== Homo sapiens Nuclear inhibitor of protein phosphatase 1 (PPP1R8) [Q12972] (entries 1 to 227 of 682) ==

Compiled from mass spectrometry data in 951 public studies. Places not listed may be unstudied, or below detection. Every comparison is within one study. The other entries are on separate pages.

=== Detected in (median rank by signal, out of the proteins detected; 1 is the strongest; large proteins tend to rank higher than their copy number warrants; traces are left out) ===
circulating osteoprogenitor cells  #310 of 2900 (1 study)
spleen  #400 of 3200 (1 study)
bone marrow mesenchymal progenitor cells  #450 of 3500 (1 study)
iPSC-derived dopaminergic neurons  #900 of 8800 (1 study)
double-positive cells  #740 of 5800 (1 study)
neurons  #760 of 5800 (1 study)
hESC-derived organoids  #930 of 7200 (1 study)
telencephalic organoids  #920 of 5900 (1 study)
RCC4 cells  #990 of 6300 (1 study)
mammary xenograft tumor (Homo sapiens with Mus musculus)  #1100 of 8100 (1 study)
NT2 cells  #1100 of 6100 (2 studies, 390 to 1700)
CD34+ hematopoietic stem/progenitor cells  #1200 of 7000 (1 study)
T-ALL cells  #1200 of 7500 (1 study)
mammary epithelial and breast cancer cell lines  #940 of 4300 (1 study)
RD cells (Homo sapiens with Enterovirus A71)  #780 of 2600 (1 study)
AC16 cells (Homo sapiens with Severe acute respiratory syndrome coronavirus 2)  #1000 of 4400 (1 study)
NT2-D1 cells  #1100 of 4800 (1 study)
KYSE-270 cells  #1500 of 8300 (1 study)
SK-MEL-28 cells  #1700 of 11000 (1 study)
Merkel cell carcinoma xenograft tumor (Homo sapiens with Mus musculus)  #1800 of 11000 (1 study)
mobilized peripheral blood CD34+ cells  #1500 of 8300 (1 study)
leukemic stem/progenitor cells  #1500 of 7800 (1 study)
AMO-1 cells  #1300 of 5300 (1 study)
JJN-3 cells  #1600 of 8400 (1 study)
naive T cells  #1300 of 5400 (1 study)
OV81.2 cells  #1500 of 7200 (1 study)
hematopoietic stem cells  #1100 of 3500 (1 study)
OV231 cells  #1600 of 7200 (1 study)
GSC456 glioblastoma stem cells  #1600 of 7000 (1 study)
monocytes  #1200 of 3900 (1 study)
peripheral blood AML blasts  #1400 of 5500 (1 study)
MEL202 R625G-DEG cells  #1700 of 7900 (1 study)
SaOS-2 cells  #1400 of 5400 (2 studies, 940 to 1800)
thymus  #1100 of 3100 (1 study)
memory T cells  #1400 of 5500 (1 study)
COR-L24 cells  #1800 of 8500 (1 study)
tonsil  #1400 of 5000 (1 study)
HEK293T cells  #1400 of 5200 (45 studies, middle half 1000 to 1800)
patient-derived glioblastoma cells  #1200 of 4100 (1 study)
neural progenitor cells  #1600 of 6500 (4 studies, 810 to 2100)
peripheral blood mononuclear cells  #1500 of 6100 (4 studies, 1500 to 1800)
lentoid bodies  #1800 of 8700 (1 study)
TT cells  #1800 of 8100 (1 study)
SK-N-BE(2) cells  #1600 of 6600 (2 studies, 1500 to 1700)
SCaBER cells  #1500 of 5400 (1 study)
MD55A3 cells  #1800 of 7700 (1 study)
endothelial colony forming cells  #1800 of 8300 (1 study)
intermediate monocytes  #1300 of 4100 (1 study)
1321N1 cells  #2100 of 11000 (1 study)
SU.86.86 cells  #1800 of 7900 (1 study)
ME-1 cells  #1500 of 5800 (1 study)
JeKo-1 cells  #1500 of 5500 (1 study)
pancreatic cancer cell lines  #1200 of 3500 (1 study)
AML blasts  #1400 of 5000 (1 study)
peripheral blood leukemia cells  #1500 of 5600 (3 studies, 1500 to 1600)
LS180 cells  #2100 of 11000 (1 study)
neural stem cell spheroids  #1100 of 2600 (1 study)
U937 cells  #1500 of 5400 (6 studies, 960 to 3200)
KG-1 cells  #1600 of 6000 (1 study)
neural stem cells  #1900 of 8400 (2 studies, 1800 to 2000)
TIG-3 cells  #1700 of 6700 (1 study)
QBI-293 cells  #1700 of 7000 (1 study)
pluripotent stem cell-derived neurons  #1300 of 4100 (1 study)
SK-OV-3 cells  #1300 of 3900 (3 studies, 1200 to 2300)
HEL92.1.7 cells  #1600 of 5800 (1 study)
HUVEC-CS cells  #1600 of 5900 (1 study)
RC-K8 cells  #1900 of 7800 (1 study)
Ramos cells  #1400 of 4500 (5 studies, 1100 to 2600)
OCI-AML5 cells  #1600 of 5900 (1 study)
stem cell-derived cerebral organoids  #1600 of 5600 (1 study)
acute myeloid leukemia cells  #1400 of 4300 (1 study)
RKO cells  #1600 of 5600 (8 studies, middle half 1300 to 2000)
UT-7 cells  #1700 of 5900 (1 study)
cultured breast cell line  #1800 of 6900 (1 study)
MCF7-TR cells  #1200 of 3100 (1 study)
OPM-2 cells  #2000 of 8100 (1 study)
SW48 cells  #1300 of 3400 (1 study)
OCI-AML3 cells  #1400 of 4300 (3 studies, 1400 to 1600)
iPSC-derived neuronal cells  #1900 of 7600 (1 study)
KG-1a cells  #1700 of 6000 (1 study)
SD-1 cells  #1700 of 5700 (1 study)
TEX cells  #1800 of 6800 (1 study)
SIG-M5 cells  #1700 of 5800 (1 study)
ALL-SIL cells  #1300 of 3300 (1 study)
SCC61 cells  #1300 of 3300 (1 study)
HCT116 cells  #1600 of 5300 (33 studies, middle half 1500 to 1900)
P12-ICHIKAWA cells  #1300 of 3300 (1 study)
imBMEP-A cells  #1300 of 3500 (1 study)
Ewing sarcoma cells  #1900 of 7300 (1 study)
SW620 cells  #1800 of 6500 (5 studies, 1400 to 2300)
Huh7 xenograft tumor (Homo sapiens with Mus musculus)  #1500 of 4400 (1 study)
U1 cells (Homo sapiens with Human immunodeficiency virus 1)  #1800 of 6400 (1 study)
peripheral blood leukocytes  #1400 of 4100 (1 study)
K562 cells  #1700 of 5900 (23 studies, middle half 1500 to 2600)
KARPAS-45 cells  #1300 of 3400 (1 study)
BT-549 cells  #1900 of 7000 (3 studies, 1800 to 2700)
Mono-Mac-6 cells  #1800 of 6000 (1 study)
RS4;11 cells  #1700 of 5800 (1 study)
subcutaneous adipose tissue  #1400 of 3900 (1 study)
GAMG cells  #1900 of 7000 (2 studies, 1800 to 2100)
HEK293 cells  #1800 of 6100 (43 studies, middle half 1500 to 2200)
HEK293T cells (Homo sapiens with Severe acute respiratory syndrome coronavirus 2)  #1700 of 5200 (1 study)
LP-1 cells  #2100 of 8100 (1 study)
WaGa cells (Homo sapiens with Merkel cell polyomavirus)  #1500 of 4200 (1 study)
H1792 cells  #1300 of 2900 (1 study)
tumor  #1800 of 6200 (1 study)
OCI-AML2 cells  #1700 of 5200 (2 studies, 1600 to 1800)
LOUCY cells  #1400 of 3600 (1 study)
OCI-Ly1 cells  #2100 of 7900 (1 study)
MV4-11 cells  #1900 of 6300 (6 studies, 1100 to 2200)
frontal lobe  #1300 of 3000 (1 study)
induced pluripotent stem cells  #2000 of 7300 (18 studies, middle half 1600 to 2500)
EOL-1 cells  #1800 of 5900 (1 study)
SK-N-SH cells (Homo sapiens with West Nile virus)  #1300 of 3200 (1 study)
conventional CD4+ T cells  #1300 of 3000 (1 study)
MM6 cells  #1800 of 5900 (1 study)
HaCaT cells  #2000 of 7100 (4 studies, 1600 to 2800)
451Lu cells  #1500 of 4000 (1 study)
HaCaT cells (Homo sapiens with Human alphaherpesvirus 1)  #1800 of 5800 (1 study)
SK-N-BE(2) cells (Homo sapiens with Human alphaherpesvirus 3)  #1800 of 5600 (1 study)
PL-21 cells  #1800 of 5700 (1 study)
HK-2 cells (Homo sapiens with Severe acute respiratory syndrome coronavirus 2)  #1600 of 4300 (1 study)
osteosarcoma cells  #2000 of 7100 (1 study)
cortical organoids  #1700 of 4800 (3 studies, 1600 to 1800)
embryoid bodies  #2100 of 7200 (1 study)
jejunal enteroids  #2000 of 6700 (1 study)
PLB-985 cells  #1900 of 5900 (1 study)
1BR3-hTERT cells  #2100 of 7400 (1 study)
CD4+ T cells  #2200 of 7700 (3 studies, 1500 to 2200)
GP2d cells  #1900 of 6200 (1 study)
CD3+ T cells  #1400 of 3100 (1 study)
neuroblastoma cells  #1500 of 3800 (1 study)
iPSC-derived cardiac cells  #2000 of 6800 (1 study)
coronary artery endothelial cells  #1500 of 3900 (4 studies, 1200 to 2900)
SK-N-SH cells (Homo sapiens with Japanese encephalitis virus)  #1400 of 3200 (1 study)
SH-SY5Y cells  #2200 of 7500 (13 studies, middle half 1800 to 2700)
Patu-T cells  #1300 of 2800 (1 study)
HSB-2 cells  #1400 of 3300 (1 study)
mesenchymal stem cells  #2100 of 7200 (2 studies, 1700 to 2600)
Huh-7 Lunet cells  #1300 of 2700 (1 study)
regulatory T cells  #1400 of 3100 (1 study)
iPSC-derived myoblasts  #1900 of 5700 (1 study)
Kasumi-1 cells  #1700 of 4500 (3 studies, 1400 to 1700)
A673 cells  #1900 of 5900 (2 studies, 1400 to 2500)
NLF cells  #1500 of 3600 (1 study)
A375 cells  #1900 of 6000 (13 studies, middle half 1800 to 2200)
induced neurons  #2100 of 6700 (4 studies, 1200 to 3000)
SKM-1 cells  #1900 of 6000 (1 study)
NALM-6 cells  #2300 of 8100 (1 study)
PANC-1 cells  #2000 of 6600 (5 studies, 1100 to 3000)
T-REx-293 cells  #2100 of 7100 (2 studies, 2000 to 2300)
CCRF-CEM cells  #1500 of 3600 (1 study)
microglia  #2100 of 7200 (1 study)
RPMI-8226 cells  #2000 of 6200 (2 studies, 1700 to 2300)
SK-N-SH cells  #1500 of 3300 (1 study)
DKFZ-BT40 cells  #1900 of 5600 (1 study)
kidney organoids  #1600 of 3800 (2 studies, 1300 to 1900)
iPSC-derived cardiomyocytes  #2000 of 6200 (5 studies, 1100 to 2700)
fibroblasts (Homo sapiens with Human betaherpesvirus 5)  #2100 of 6900 (1 study)
A375R cells  #1900 of 5600 (1 study)
ventricular zone  #1300 of 2600 (1 study)
hepatic progenitor cells  #1500 of 3400 (1 study)
H460 cells  #1800 of 4800 (2 studies, 1700 to 1800)
cervical squamous cell carcinoma cells  #2000 of 6300 (1 study)
embryonic stem cells  #2200 of 7100 (6 studies, 1500 to 3600)
glioblastoma cells  #2100 of 6400 (5 studies, 1600 to 4400)
NB4 cells  #1800 of 4900 (2 studies, 1700 to 2000)
AML cells  #2000 of 5800 (4 studies, 1300 to 2900)
Huh7 cells (Homo sapiens with Severe acute respiratory syndrome coronavirus 2)  #2000 of 5900 (2 studies, 1000 to 2900)
MOLT-16 cells  #1500 of 3400 (1 study)
Huh7 cells  #2200 of 7400 (9 studies, middle half 1900 to 2400)
HPAC cells  #2000 of 6100 (1 study)
keratinocytes  #1700 of 4200 (3 studies, 1700 to 2200)
KM12 cells  #1900 of 5500 (2 studies, 1500 to 2400)
SNU-C5 cells (Homo sapiens with Escherichia coli)  #2500 of 9100 (1 study)
lymphoma cell lines  #2500 of 9100 (1 study)
ERα-CALUX cells  #1800 of 4700 (1 study)
melanoma tumor  #1400 of 2700 (1 study)
AsPC-1 cells  #1900 of 5300 (2 studies, 1800 to 2000)
ML-2 cells  #2000 of 5800 (1 study)
brain organoids (Homo sapiens with Oropouche virus)  #1900 of 5200 (1 study)
SKOV3-IP1 cells  #2100 of 6300 (1 study)
neutrophils  #1600 of 3900 (2 studies, 1100 to 2200)
colon organoids  #1800 of 4800 (2 studies, 1400 to 2300)
NCI-H929 cells  #2400 of 8500 (1 study)
Expi293F cells  #1500 of 3400 (1 study)
Jurkat cells  #2000 of 5900 (18 studies, middle half 1400 to 2400)
colon cancer cells  #2100 of 6100 (1 study)
cancer cell lines  #2200 of 6900 (2 studies, 1300 to 3100)
A1847 cells  #1800 of 4400 (1 study)
gastric cancer cell lines  #2300 of 7500 (1 study)
hTERT RPE-1 cells  #2300 of 7800 (2 studies, 1800 to 2900)
CD34+ bone marrow cells  #1700 of 4100 (1 study)
jejunal enterocytes  #2100 of 6200 (1 study)
pluripotent stem cells  #2000 of 5600 (1 study)
EA.hy926 cells  #2400 of 7900 (2 studies, 2200 to 2600)
U2OS cells  #2100 of 6400 (15 studies, middle half 2000 to 2600)
MEG-01 cells  #2300 of 7300 (2 studies, 2100 to 2400)
naive pluripotent stem cells  #1700 of 4300 (1 study)
blastocyst  #2000 of 5800 (1 study)
SNU-C5 cells  #2400 of 8000 (1 study)
BxPC-3 cells  #1600 of 3400 (2 studies)
SK-N-SH cells (Homo sapiens with Severe acute respiratory syndrome coronavirus 2)  #1800 of 4600 (1 study)
HMEC-1 cells  #1500 of 3300 (1 study)
HL-60 cells  #2000 of 5400 (5 studies, 1100 to 2500)
OECM-1 cells  #2200 of 6700 (1 study)
MM.1S cells  #2000 of 5600 (8 studies, middle half 1700 to 2400)
MFM223 and MDA-MB-231 cells  #2200 of 6900 (1 study)
OMM2.3 cells  #1500 of 3300 (1 study)
SUIT-2.028 cells  #1100 of 1700 (1 study)
Hep3B2.1-7 cells  #2200 of 6600 (1 study)
MKL-1 cells (Homo sapiens with Merkel cell polyomavirus)  #1700 of 3900 (1 study)
PANC-1 and stellate cell co-culture  #1300 of 2200 (1 study)
MOLT-4 cells  #2000 of 5600 (2 studies, 1900 to 2200)
H441 cells  #2400 of 7700 (2 studies, 2000 to 2800)
N/TERT-1 keratinocytes  #2200 of 6900 (1 study)
Caco-2 cells (Homo sapiens with Severe acute respiratory syndrome coronavirus 2)  #1900 of 5100 (4 studies, 1500 to 2800)
LX-2 cells  #2300 of 7300 (2 studies, 1900 to 2700)
iPSC-derived podocytes  #1600 of 3400 (1 study)
PEER cells  #1600 of 3400 (1 study)
iPS cells  #1600 of 3400 (5 studies, 1000 to 3000)
medulloblastoma  #2400 of 7700 (2 studies, 2000 to 2800)
HepG2 cells  #2100 of 6000 (20 studies, middle half 1900 to 2500)
OVCAR-3 cells  #2600 of 8700 (2 studies, 1900 to 3200)
22Rv1 cells  #2000 of 5100 (7 studies, 1800 to 3600)
dentate gyrus  #1900 of 4900 (1 study)
LM3 cells  #2000 of 5300 (1 study)